Title: PLEOSDRAFT_1089538 – Phosphoenolpyruvate carboxykinase (ATP), Pleurotus ostreatus [A0A067NUZ3]

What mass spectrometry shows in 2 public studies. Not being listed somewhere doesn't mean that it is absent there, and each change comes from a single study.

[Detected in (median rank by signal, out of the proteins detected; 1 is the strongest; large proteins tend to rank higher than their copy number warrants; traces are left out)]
  cultured cells  no. 600 of 3500 (2 studies, 390 to 800)

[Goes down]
  xylose only vs glucose only as carbon source — Pleurotus ostreatus mycelium grown in submerged culture — 1.6× (n=2)
  30% glucose/70% xylose vs glucose only as carbon source — Pleurotus ostreatus mycelium grown in submerged culture — 2.1× (n=2)